# Chlamydomonas reinhardtii CHLRE_03g152150v5 (C2H2-type domain-containing protein)

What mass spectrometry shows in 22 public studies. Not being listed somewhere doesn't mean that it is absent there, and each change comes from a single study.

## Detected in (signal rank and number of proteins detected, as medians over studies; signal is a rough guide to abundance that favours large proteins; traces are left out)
cultured cells  #480 of 2600 (19 studies, middle half 340 to 560)

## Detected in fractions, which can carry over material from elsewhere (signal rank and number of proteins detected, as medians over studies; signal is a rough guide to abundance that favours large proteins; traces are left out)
cultured cells, nucleus  #35 of 460 (1 study)
cultured cells, membranes  #200 of 1800 (1 study)
cultured cells, thylakoids  #410 of 2200 (1 study)